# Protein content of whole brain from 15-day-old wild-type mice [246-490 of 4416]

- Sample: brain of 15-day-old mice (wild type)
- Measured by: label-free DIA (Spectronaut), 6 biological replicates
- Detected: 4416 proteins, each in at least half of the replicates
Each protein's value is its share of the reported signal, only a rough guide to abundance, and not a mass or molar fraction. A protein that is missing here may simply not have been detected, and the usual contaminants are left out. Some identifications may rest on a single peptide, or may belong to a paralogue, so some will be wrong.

- Heat shock 70 kDa protein 1-like (Hspa1l) [P16627] — 0.082%
- Dihydrolipoyllysine-residue acetyltransferase component of pyruvate dehydrogenase complex, mitochondrial (Dlat) [Q8BMF4] — 0.082%
- Protein piccolo (Pclo) [Q9QYX7] — 0.082%
- Prosaposin (Psap) [Q61207] — 0.082%
- Glucose 1,6-bisphosphate synthase (Pgm2l1) [Q8CAA7] — 0.082%
- Profilin-1 (Pfn1) [P62962] — 0.082%
- ADP/ATP translocase 2 (Slc25a5) [P51881] — 0.081%
- Serine/threonine-protein phosphatase 2B catalytic subunit beta isoform (Ppp3cb) [P48453] — 0.081%
- Prohibitin-2 (Phb2) [O35129] — 0.08%
- Rabphilin-3A (Rph3a) [P47708] — 0.079%
- V-type proton ATPase subunit H (Atp6v1h) [Q8BVE3] — 0.079%
- AP2-associated protein kinase 1 (Aak1) [Q3UHJ0] — 0.079%
- 2-oxoglutarate dehydrogenase complex component E1 (Ogdh) [Q60597] — 0.078%
- Sodium/potassium-transporting ATPase subunit beta-2 (Atp1b2) [P14231] — 0.078%
- Vacuolar protein sorting-associated protein 35 (Vps35) [Q9EQH3] — 0.078%
- T-complex protein 1 subunit alpha (Tcp1) [P11983] — 0.078%
- Fatty acid-binding protein, heart (Fabp3) [P11404] — 0.078%
- Gamma-soluble NSF attachment protein (Napg) [Q9CWZ7] — 0.078%
- Serine/arginine-rich splicing factor 3 (Srsf3) [P84104] — 0.077%
- Inorganic pyrophosphatase (Ppa1) [Q9D819] — 0.076%
- Nucleolin (Ncl) [P09405] — 0.076%
- Transaldolase (Taldo1) [Q93092] — 0.076%
- Far upstream element-binding protein 2 (Khsrp) [Q3U0V1] — 0.076%
- Probable ATP-dependent RNA helicase DDX5 (Ddx5) [Q61656] — 0.075%
- Src substrate cortactin (Cttn) [Q60598] — 0.075%
- Actin-related protein 2/3 complex subunit 3 (Arpc3) [Q9JM76] — 0.075%
- Aspartate--tRNA ligase, cytoplasmic (Dars1) [Q922B2] — 0.074%
- GTP-binding nuclear protein Ran (Ran) [P62827] — 0.073%
- Small ribosomal subunit protein uS13 (Rps18) [P62270] — 0.073%
- Alpha-actinin-1 (Actn1) [Q7TPR4] — 0.073%
- Large ribosomal subunit protein P2 (Rplp2) [P99027] — 0.072%
- Catenin beta-1 (Ctnnb1) [Q02248] — 0.071%
- Putative RNA-binding protein Luc7-like 2 (Luc7l2) [Q7TNC4] — 0.071%
- Alpha-actinin-4 (Actn4) [P57780] — 0.071%
- Proteasome subunit alpha type-1 (Psma1) [Q9R1P4] — 0.07%
- MARCKS-related protein (Marcksl1) [P28667] — 0.07%
- UMP-CMP kinase (Cmpk1) [Q9DBP5] — 0.07%
- Alpha-soluble NSF attachment protein (Napa) [Q9DB05] — 0.07%
- Microtubule-associated protein RP/EB family member 3 (Mapre3) [Q6PER3] — 0.069%
- Amino acid transporter heavy chain SLC3A2 (Slc3a2) [P10852] — 0.069%
- Ubiquitin thioesterase OTUB1 (Otub1) [Q7TQI3] — 0.068%
- Small ribosomal subunit protein eS4 (Rps4x) [P62702] — 0.068%
- Ras-related protein Rab-14 (Rab14) [Q91V41] — 0.067%
- ATPase inhibitor, mitochondrial (Atp5if1) [O35143] — 0.067%
- Aldo-keto reductase family 1 member B1 (Akr1b1) [P45376] — 0.066%
- Cell adhesion molecule 2 (Cadm2) [Q8BLQ9] — 0.066%
- CB1 cannabinoid receptor-interacting protein 1 (Cnrip1) [Q5M8N0] — 0.066%
- Lamin-B1 (Lmnb1) [P14733] — 0.066%
- Microtubule-associated protein RP/EB family member 1 (Mapre1) [Q61166] — 0.066%
- Poly(rC)-binding protein 1 (Pcbp1) [P60335] — 0.066%
- V-type proton ATPase subunit G 2 (Atp6v1g2) [Q9WTT4] — 0.066%
- Dihydrolipoyl dehydrogenase, mitochondrial (Dld) [O08749] — 0.065%
- Succinate--CoA ligase [ADP-forming] subunit beta, mitochondrial (Sucla2) [Q9Z2I9] — 0.065%
- Acetyl-CoA acetyltransferase, cytosolic (Acat2) [Q8CAY6] — 0.064%
- Staphylococcal nuclease domain-containing protein 1 (Snd1) [Q78PY7] — 0.064%
- Large ribosomal subunit protein uL10 (Rplp0) [P14869] — 0.064%
- Septin-11 (Septin11) [Q8C1B7] — 0.064%
- Heterogeneous nuclear ribonucleoprotein U-like protein 2 (Hnrnpul2) [Q00PI9] — 0.063%
- Isocitrate dehydrogenase [NAD] subunit alpha, mitochondrial (Idh3a) [Q9D6R2] — 0.063%
- Adenylyl cyclase-associated protein 2 (Cap2) [Q9CYT6] — 0.063%
- Peptidyl-prolyl cis-trans isomerase A (Ppia) [P17742] — 0.062%
- Apolipoprotein E (Apoe) [P08226] — 0.062%
- 26S proteasome regulatory subunit 4 (Psmc1) [P62192] — 0.062%
- Actin-related protein 2/3 complex subunit 4 (Arpc4) [P59999] — 0.062%
- Synaptogyrin-3 (Syngr3) [Q8R191] — 0.061%
- Tyrosine--tRNA ligase, cytoplasmic (Yars1) [Q91WQ3] — 0.061%
- Succinate dehydrogenase [ubiquinone] iron-sulfur subunit, mitochondrial (Sdhb) [Q9CQA3] — 0.061%
- Neuroplastin (Nptn) [P97300] — 0.061%
- T-complex protein 1 subunit zeta (Cct6a) [P80317] — 0.06%
- Neural cell adhesion molecule 1 (Ncam1) [P13595] — 0.06%
- Aldo-keto reductase family 1 member A1 (Akr1a1) [Q9JII6] — 0.06%
- Talin-2 (Tln2) [Q71LX4] — 0.059%
- Large ribosomal subunit protein eL30 (Rpl30) [P62889] — 0.059%
- Superoxide dismutase [Mn], mitochondrial (Sod2) [P09671] — 0.059%
- DmX-like protein 2 (Dmxl2) [Q8BPN8] — 0.058%
- Fumarate hydratase, mitochondrial (Fh) [P97807] — 0.058%
- Thimet oligopeptidase (Thop1) [Q8C1A5] — 0.058%
- 26S proteasome non-ATPase regulatory subunit 2 (Psmd2) [Q8VDM4] — 0.058%
- Transcriptional activator protein Pur-alpha (Pura) [P42669] — 0.057%
- Small ribosomal subunit protein eS25 (Rps25) [P62852] — 0.057%
- Small ribosomal subunit protein eS19 (Rps19) [Q9CZX8] — 0.056%
- NADH dehydrogenase [ubiquinone] 1 alpha subcomplex subunit 8 (Ndufa8) [Q9DCJ5] — 0.056%
- Importin subunit beta-1 (Kpnb1) [P70168] — 0.056%
- ATP synthase F(1) complex subunit delta, mitochondrial (Atp5f1d) [Q9D3D9] — 0.056%
- NADH dehydrogenase [ubiquinone] flavoprotein 1, mitochondrial (Ndufv1) [Q91YT0] — 0.056%
- Elongation factor 1-beta (Eef1b) [O70251] — 0.056%
- Hsc70-interacting protein (St13) [Q99L47] — 0.056%
- Bifunctional glutamate/proline--tRNA ligase (Eprs1) [Q8CGC7] — 0.056%
- Small ribosomal subunit protein eS21 (Rps21) [Q9CQR2] — 0.055%
- Disks large homolog 3 (Dlg3) [P70175] — 0.054%
- Coronin-1C (Coro1c) [Q9WUM4] — 0.054%
- Guanine nucleotide-binding protein G(i) subunit alpha-1 (Gnai1) [B2RSH2] — 0.054%
- A-kinase anchor protein 5 (Akap5) [D3YVF0] — 0.054%
- Limbic system-associated membrane protein (Lsamp) [Q8BLK3] — 0.054%
- Pyruvate carboxylase, mitochondrial (Pc) [Q05920] — 0.054%
- DNA damage-binding protein 1 (Ddb1) [Q3U1J4] — 0.054%
- Synaptogyrin-1 (Syngr1) [O55100] — 0.054%
- (E3-independent) E2 ubiquitin-conjugating enzyme UBE2O (Ube2o) [Q6ZPJ3] — 0.053%
- Adenosine 5'-monophosphoramidase HINT1 (Hint1) [P70349] — 0.053%
- Neurofascin (Nfasc) [Q810U3] — 0.053%
- Small ribosomal subunit protein uS10 (Rps20) [P60867] — 0.053%
- Serine/threonine-protein kinase DCLK1 (Dclk1) [Q9JLM8] — 0.052%
- Coactosin-like protein (Cotl1) [Q9CQI6] — 0.052%
- Proteasome subunit alpha type-4 (Psma4) [Q9R1P0] — 0.052%
- Small ribosomal subunit protein eS8 (Rps8) [P62242] — 0.052%
- Glutamate dehydrogenase 1, mitochondrial (Glud1) [P26443] — 0.052%
- Phytanoyl-CoA hydroxylase-interacting protein (Phyhip) [Q8K0S0] — 0.052%
- Sideroflexin-3 (Sfxn3) [Q91V61] — 0.052%
- Inositol monophosphatase 1 (Impa1) [O55023] — 0.051%
- UV excision repair protein RAD23 homolog B (Rad23b) [P54728] — 0.051%
- Phosphoserine aminotransferase (Psat1) [Q99K85] — 0.051%
- Large ribosomal subunit protein uL5 (Rpl11) [Q9CXW4] — 0.051%
- Vesicular glutamate transporter 1 (Slc17a7) [Q3TXX4] — 0.051%
- Long-chain-fatty-acid--CoA ligase ACSBG1 (Acsbg1) [Q99PU5] — 0.051%
- ATP-dependent RNA helicase DDX1 (Ddx1) [Q91VR5] — 0.05%
- Small ribosomal subunit protein uS5 (Rps2) [P25444] — 0.05%
- Rho-related GTP-binding protein RhoB (Rhob) [P62746] — 0.05%
- AP-3 complex subunit beta-2 (Ap3b2) [Q9JME5] — 0.05%
- Proteasome subunit beta type-5 (Psmb5) [O55234] — 0.05%
- Nucleoside diphosphate kinase B (Nme2) [Q01768] — 0.05%
- Cytoplasmic dynein 1 light intermediate chain 1 (Dync1li1) [Q8R1Q8] — 0.05%
- Guanine nucleotide-binding protein G(q) subunit alpha (Gnaq) [P21279] — 0.05%
- Cytosolic non-specific dipeptidase (Cndp2) [Q9D1A2] — 0.049%
- 26S proteasome regulatory subunit 10B (Psmc6) [P62334] — 0.049%
- ATP synthase peripheral stalk subunit d, mitochondrial (Atp5pd) [Q9DCX2] — 0.049%
- Glutathione S-transferase Mu 1 (Gstm1) [P10649] — 0.049%
- Cytoplasmic FMR1-interacting protein 2 (Cyfip2) [Q5SQX6] — 0.049%
- Gephyrin (Gphn) [Q8BUV3] — 0.049%
- Myosin light polypeptide 6 (Myl6) [Q60605] — 0.049%
- Protein disulfide-isomerase (P4hb) [P09103] — 0.049%
- Synaptosomal-associated protein 25 (Snap25) [P60879] — 0.049%
- S-adenosylhomocysteine hydrolase-like protein 1 (Ahcyl1) [Q80SW1] — 0.048%
- Vesicle-associated membrane protein-associated protein A (Vapa) [Q9WV55] — 0.048%
- Eukaryotic initiation factor 4A-I (Eif4a1) [P60843] — 0.047%
- ARF GTPase-activating protein GIT1 (Git1) [Q68FF6] — 0.047%
- Ras-related protein Rab-35 (Rab35) [Q6PHN9] — 0.047%
- Cystatin-C (Cst3) [P21460] — 0.047%
- Myotrophin (Mtpn) [P62774] — 0.047%
- Intercellular adhesion molecule 5 (Icam5) [Q60625] — 0.047%
- 5'-3' exonuclease PLD3 (Pld3) [O35405] — 0.047%
- Myristoylated alanine-rich C-kinase substrate (Marcks) [P26645] — 0.047%
- MAGUK p55 subfamily member 2 (Mpp2) [Q9WV34] — 0.047%
- AP-2 complex subunit sigma (Ap2s1) [P62743] — 0.047%
- Ubiquitin carboxyl-terminal hydrolase 9X (Usp9x) [P70398] — 0.046%
- Kinesin heavy chain isoform 5C (Kif5c) [P28738] — 0.046%
- 26S proteasome regulatory subunit 7 (Psmc2) [P46471] — 0.046%
- Large ribosomal subunit protein uL11 (Rpl12) [P35979] — 0.046%
- S-phase kinase-associated protein 1 (Skp1) [Q9WTX5] — 0.046%
- RNA-splicing ligase RtcB homolog (Rtcb) [Q99LF4] — 0.046%
- Plasma membrane calcium-transporting ATPase 4 (Atp2b4) [Q6Q477] — 0.046%
- Pyridoxal kinase (Pdxk) [Q8K183] — 0.046%
- 26S proteasome non-ATPase regulatory subunit 11 (Psmd11) [Q8BG32] — 0.045%
- Proteasome subunit alpha type-6 (Psma6) [Q9QUM9] — 0.045%
- Succinate--CoA ligase [ADP/GDP-forming] subunit alpha, mitochondrial (Suclg1) [Q9WUM5] — 0.045%
- Serine--tRNA ligase, cytoplasmic (Sars1) [P26638] — 0.045%
- Copine-6 (Cpne6) [Q9Z140] — 0.045%
- Na(+)/H(+) exchange regulatory cofactor NHE-RF1 (Nherf1) [P70441] — 0.045%
- Peptidyl-prolyl cis-trans isomerase B (Ppib) [P24369] — 0.044%
- Large ribosomal subunit protein eL22 (Rpl22) [P67984] — 0.044%
- Small ribosomal subunit protein uS11 (Rps14) [P62264] — 0.044%
- Nucleoside diphosphate kinase A (Nme1) [P15532] — 0.044%
- ATP synthase peripheral stalk subunit F6, mitochondrial (Atp5pf) [P97450] — 0.044%
- Prothymosin alpha (Ptma) [P26350] — 0.044%
- Cytochrome c1, heme protein, mitochondrial (Cyc1) [Q9D0M3] — 0.044%
- Eukaryotic translation initiation factor 4B (Eif4b) [Q8BGD9] — 0.044%
- Flotillin-1 (Flot1) [O08917] — 0.044%
- Neuronal growth regulator 1 (Negr1) [Q80Z24] — 0.044%
- Histone-lysine N-methyltransferase 2A (Kmt2a) [P55200] — 0.044%
- Caskin-1 (Caskin1) [Q6P9K8] — 0.044%
- Cold shock domain-containing protein E1 (Csde1) [Q91W50] — 0.043%
- Carboxypeptidase E (Cpe) [Q00493] — 0.043%
- Eukaryotic translation initiation factor 4H (Eif4h) [Q9WUK2] — 0.043%
- ATP synthase F(1) complex subunit epsilon, mitochondrial (Atp5f1e) [P56382] — 0.043%
- Prolyl endopeptidase (Prep) [Q9QUR6] — 0.043%
- Actin-binding protein WASF1 (Wasf1) [Q8R5H6] — 0.043%
- ATP synthase F(0) complex subunit f, mitochondrial (Atp5mf) [P56135] — 0.043%
- Mitogen-activated protein kinase 3 (Mapk3) [Q63844] — 0.043%
- Leucine-rich repeat-containing protein 7 (Lrrc7) [Q80TE7] — 0.043%
- Platelet-activating factor acetylhydrolase IB subunit alpha2 (Pafah1b2) [Q61206] — 0.043%
- Isocitrate dehydrogenase [NAD] subunit gamma 1, mitochondrial (Idh3g) [P70404] — 0.043%
- 26S proteasome non-ATPase regulatory subunit 1 (Psmd1) [Q3TXS7] — 0.042%
- Lymphocyte antigen 6H (Ly6h) [Q9WUC3] — 0.042%
- Eukaryotic translation initiation factor 3 subunit A (Eif3a) [P23116] — 0.042%
- Complexin-2 (Cplx2) [P84086] — 0.042%
- D-dopachrome decarboxylase (Ddt) [O35215] — 0.042%
- Phosphoglucomutase-1 (Pgm1) [Q9D0F9] — 0.042%
- Basigin (Bsg) [P18572] — 0.042%
- Thioredoxin-dependent peroxide reductase, mitochondrial (Prdx3) [P20108] — 0.041%
- CLIP-associating protein 2 (Clasp2) [Q8BRT1] — 0.041%
- Cytochrome b-c1 complex subunit 7 (Uqcrb) [Q9D855] — 0.041%
- Actin-related protein 2/3 complex subunit 5 (Arpc5) [Q9CPW4] — 0.041%
- Non-selective voltage-gated ion channel VDAC3 (Vdac3) [Q60931] — 0.041%
- Chronophin (Pdxp) [P60487] — 0.041%
- Beta-actin-like protein 2 (Actbl2) [Q8BFZ3] — 0.041%
- Ras-related protein Rab-1A (Rab1a) [P62821] — 0.041%
- Proteasome subunit alpha type-5 (Psma5) [Q9Z2U1] — 0.041%
- AP-1 complex subunit beta-1 (Ap1b1) [O35643] — 0.04%
- Translationally-controlled tumor protein (Tpt1) [P63028] — 0.04%
- RNA-binding protein FUS (Fus) [P56959] — 0.04%
- Dynein light chain roadblock-type 1 (Dynlrb1) [P62627] — 0.04%
- Adenylyltransferase and sulfurtransferase MOCS3 (Mocs3) [A2BDX3] — 0.04%
- ATP synthase peripheral stalk subunit b, mitochondrial (Atp5pb) [Q9CQQ7] — 0.04%
- Cell cycle exit and neuronal differentiation protein 1 (Cend1) [Q9JKC6] — 0.039%
- Valine--tRNA ligase (Vars1) [Q9Z1Q9] — 0.039%
- V-type proton ATPase subunit D (Atp6v1d) [P57746] — 0.039%
- Serine/threonine-protein phosphatase PP1-beta catalytic subunit (Ppp1cb) [P62141] — 0.039%
- Myosin-9 (Myh9) [Q8VDD5] — 0.039%
- Aldehyde dehydrogenase, mitochondrial (Aldh2) [P47738] — 0.039%
- Proteasome subunit beta type-1 (Psmb1) [O09061] — 0.039%
- ELAV-like protein 1 (Elavl1) [P70372] — 0.039%
- Protein phosphatase 1E (Ppm1e) [Q80TL0] — 0.039%
- Electrogenic aspartate/glutamate antiporter SLC25A12, mitochondrial (Slc25a12) [Q8BH59] — 0.039%
- Succinate-semialdehyde dehydrogenase, mitochondrial (Aldh5a1) [Q8BWF0] — 0.039%
- Isoaspartyl peptidase/L-asparaginase (Asrgl1) [Q8C0M9] — 0.039%
- Adaptin ear-binding coat-associated protein 1 (Necap1) [Q9CR95] — 0.039%
- Activator of 90 kDa heat shock protein ATPase homolog 1 (Ahsa1) [Q8BK64] — 0.038%
- Microtubule-associated protein tau (Mapt) [P10637] — 0.038%
- Methylmalonate-semialdehyde/malonate-semialdehyde dehydrogenase [acylating], mitochondrial (Aldh6a1) [Q9EQ20] — 0.038%
- Band 4.1-like protein 2 (Epb41l2) [O70318] — 0.038%
- 26S proteasome regulatory subunit 6A (Psmc3) [O88685] — 0.038%
- Asparagine--tRNA ligase, cytoplasmic (Nars1) [Q8BP47] — 0.038%
- TAR DNA-binding protein 43 (Tardbp) [Q921F2] — 0.038%
- Proteasome subunit alpha type-3 (Psma3) [O70435] — 0.038%
- Neurogranin (Nrgn) [P60761] — 0.038%
- ATP-dependent 6-phosphofructokinase, liver type (Pfkl) [P12382] — 0.038%
- Glycine--tRNA ligase (Gars1) [Q9CZD3] — 0.038%
- Large ribosomal subunit protein uL18 (Rpl5) [P47962] — 0.038%
- Small ribosomal subunit protein eS6 (Rps6) [P62754] — 0.038%
- DnaJ homolog subfamily A member 2 (Dnaja2) [Q9QYJ0] — 0.038%
- Prostaglandin E synthase 3 (Ptges3) [Q9R0Q7] — 0.037%
- Synaptic vesicle membrane protein VAT-1 homolog (Vat1) [Q62465] — 0.037%
- Proteasome subunit beta type-6 (Psmb6) [Q60692] — 0.037%
- 26S proteasome regulatory subunit 8 (Psmc5) [P62196] — 0.037%
- Serine/threonine-protein phosphatase 2A catalytic subunit alpha isoform (Ppp2ca) [P63330] — 0.037%
- Proteasome subunit beta type-4 (Psmb4) [P99026] — 0.037%
- Protein NDRG3 (Ndrg3) [Q9QYF9] — 0.037%
- Ubiquitin-conjugating enzyme E2 L3 (Ube2l3) [P68037] — 0.037%
- Phenylalanine--tRNA ligase beta subunit (Farsb) [Q9WUA2] — 0.037%
- Proline-rich transmembrane protein 2 (Prrt2) [E9PUL5] — 0.037%
- Vigilin (Hdlbp) [Q8VDJ3] — 0.036%
- C-1-tetrahydrofolate synthase, cytoplasmic (Mthfd1) [Q922D8] — 0.036%
- Small ribosomal subunit protein uS4 (Rps9) [Q6ZWN5] — 0.036%
- Glutamine amidotransferase-like class 1 domain-containing protein 3, mitochondrial (Gatd3) [Q9D172] — 0.036%
- Small ribosomal subunit protein eS12 (Rps12) [P63323] — 0.036%
- Neurofilament heavy polypeptide (Nefh) [P19246] — 0.036%